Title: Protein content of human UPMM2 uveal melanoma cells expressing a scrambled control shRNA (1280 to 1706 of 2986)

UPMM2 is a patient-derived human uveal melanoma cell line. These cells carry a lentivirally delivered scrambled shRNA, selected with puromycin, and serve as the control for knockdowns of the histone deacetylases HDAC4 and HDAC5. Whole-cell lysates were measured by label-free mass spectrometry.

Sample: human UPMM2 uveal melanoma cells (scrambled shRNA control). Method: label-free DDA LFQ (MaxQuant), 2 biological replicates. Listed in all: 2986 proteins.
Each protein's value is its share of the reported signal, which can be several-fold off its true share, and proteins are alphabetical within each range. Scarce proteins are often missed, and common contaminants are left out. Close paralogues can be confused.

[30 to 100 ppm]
  AAK1
  ABCB10
  ABCF3
  ABHD10
  ABHD11
  ABHD12
  ACAD10
  ACSL4
  ACSS2
  ADPGK
  ADRM1
  ADSS1
  AGFG1
  AGK
  AGRN
  ALDH1L1
  ALYREF
  AMPD2
  ANKHD1
  ANKRD28
  ANP32E
  AP3M1
  ARF4
  ARHGAP35
  ARHGAP5
  ARHGEF7
  ARMC1
  ARPC5
  ASMTL
  ATAD1
  ATP6V1E1
  ATP6V1G1
  ATXN10
  B3GAT3
  BAX
  BCS1L
  BLMH
  BLVRA
  BOLA2
  BPNT1
  BPNT2
  BROX
  BTAF1
  BTF3
  BUB3
  CBS
  CCDC47
  CD276
  CD59
  CD63
  CD81
  CDK1
  CEP170
  CERT1
  CHID1
  CHMP2A
  CKMT2
  CLINT1
  CLPB
  CLPP
  CLTA
  CNBP
  CNPY2
  COPS3
  COPS5
  COPZ1
  COTL1
  COX5B
  CPSF2
  CRK
  CRKL
  CSRP1
  CTSA
  CTSC
  CUL4A
  CYFIP2
  CYP27A1
  DBT
  DCTN4
  DDI2
  DDX21
  DDX23
  DERA
  DFFA
  DHCR7
  DHX29
  DIABLO
  DIAPH1
  DIS3
  DIS3L2
  DNAJA1
  DNAJB1
  DNAJC10
  DPP9
  DUSP3
  EARS2
  EEF1E1
  EFHD1
  EFHD2
  EHD4
  EIF2AK4
  EIF2B4
  EIF2B5
  EIF4E
  EIF4G2
  EIF4G3
  EIF4H
  EIF6
  EML3
  ENDOD1
  ENO2
  EPHA2
  EPS8L2
  ERGIC1
  ERLIN2
  EWSR1
  EXOC1
  EXOC2
  EXOC4
  EXOC6B
  EXOC8
  FAHD1
  FAHD2A
  FAM210A
  FAM83H
  FAT1
  FERMT2
  FKBP15
  FKBP1A
  FKBP2
  FKBP8
  FNDC3B
  FXR2
  FYCO1
  GAK
  GAPDHS
  GATAD2B
  GCLC
  GEMIN5
  GGA2
  GGCX
  GLRX3
  GMPPA
  GRIPAP1
  GRPEL1
  GRSF1
  GRWD1
  GSDME
  GTF2I
  GUSB
  H2AZ2/H2AZ1
  H3-7
  HDAC1
  HDHD3
  HECTD1
  HIBCH
  HIP1
  HNRNPA0
  HNRNPH2
  HNRNPLL
  HP1BP3
  HPRT1
  HS1BP3
  IDH3B
  IGFBP2
  IKBIP
  ITGA3
  ITPA
  JUP
  KIF2A
  KLC2
  KPNA6
  LANCL1
  LIG3
  LIMD1
  LMF2
  LNPK
  LPCAT1
  LRCH3
  LRRFIP2
  M6PR
  MAGT1
  MAN1B1
  MAN2C1
  MANF
  MAP2K1
  MAP4K4
  MAPK14
  MAT2B
  MCM3
  MCM6
  MCM7
  MECR
  METAP1
  MFF
  MFGE8
  MFN2
  MGST3
  MIPEP
  MMP14
  MPDZ
  MROH1
  MRPL37
  MRPS27
  MSH2
  MSI2
  MTCH1
  MTREX
  MTX1
  MTX2
  MYO1B
  NAA25
  NAE1
  NAPA
  NBAS
  NCBP1
  NDUFA10
  NDUFA5
  NDUFB10
  NEDD8
  NFS1
  NIPSNAP2
  NIPSNAP3A
  NOP2
  NPC1
  NPTN
  NQO2
  NRDC
  NSDHL
  NT5C2
  NUCKS1
  NUDCD1
  NUDT21
  NUP160
  NUP214
  NUP88
  OGT
  OXR1
  OXSM
  PAG1
  PC
  PCMT1
  PCNA
  PDHX
  PI4K2A
  PI4KA
  PLXNB2
  PLXNC1
  POLDIP2
  POLR1C
  POLR2A
  POP1
  PPAT
  PPCS
  PPFIA1
  PPFIBP2
  PPOX
  PPP1CB
  PPP1R12A
  PPP1R21
  PPP1R7
  PPP2R3A
  PPP6C
  PPP6R1
  PPP6R3
  PPT1
  PPTC7
  PRCP
  PRKAA1
  PRPF4
  PRXL2A
  PSAP
  PSIP1
  PSMD14
  PSMD9
  PSPH
  PTCD1
  PTGES2
  PTPA
  PTRH2
  PYCR2
  RAB32
  RAB5B
  RAD23A
  RALGAPB
  RAP1B/RAP1BL
  RAP1GAP
  RAPH1
  RBM12
  RCN2
  RDH11
  RENBP
  RER1
  RHOC
  RHOT1
  RMDN1
  ROCK2
  RPA2
  RPL18A
  RPL19
  RPL34
  RPL38
  RPS13
  RPS15
  RPS21
  RPS28
  RTRAF
  RUFY1
  SARNP
  SBDS
  SCD
  SDF4
  SEC16A
  SEC24A
  SEC24B
  SEPHS2
  SEPTIN10
  SEPTIN8
  SF3A2
  SGSH
  SGTA
  SH3BGRL3
  SHC1
  SHPK
  SLC25A22
  SLC39A7
  SLC44A1
  SLC7A1
  SLC7A8
  SLIRP
  SMARCC2
  SMC4
  SMU1
  SNRNP70
  SNRPA
  SNRPD1
  SNRPD2
  SNRPD3
  SNRPN/SNRPB
  SNU13
  SNX8
  SNX9
  SOD2
  SORL1
  SPCS2
  SPG7
  SQLE
  SRGAP2
  SRI
  SRM
  SRP14
  SRPRA
  SRPRB
  SRSF2
  SRSF7
  SSR1
  STAM
  STAT5A
  STAT6
  STIM1
  STK38
  STMN1
  STRN3
  STXBP1
  STXBP6
  SUGT1
  SUMO2
  TACO1
  TBC1D15
  TBC1D24
  TBCB
  TBCE
  TFG
  THRAP3
  THUMPD1
  TIAL1
  TIPRL
  TJP2
  TMED4
  TMEM87A
  TMOD3
  TOM1
  TP53BP1
  TPD52L2
  TRAM1
  TRAPPC8
  TRIM25
  TRIM33
  TRMT10C
  TSNAX
  TUBG1/TUBG2
  TXLNA
  TXNDC17
  U2AF1
  U2SURP
  UAP1L1
  UBE2D3
  UBE2M
  UBE2V1
  UBE2V2
  UBE3A
  UBTF
  UCHL5
  UFD1
  UMPS
  UQCRB
  UQCRFS1/UQCRFS1P1
  USP15
  USP48
  VAC14
  VAPB
  VARS2
  VPS11
  VPS16
  VPS18
  VPS33B
  VPS45
  WASF2
  WASHC2A
  WASHC4
  WASL
  WDR11
  WDR5
  YARS2
  ZC3H15
  ZMPSTE24
  ZYX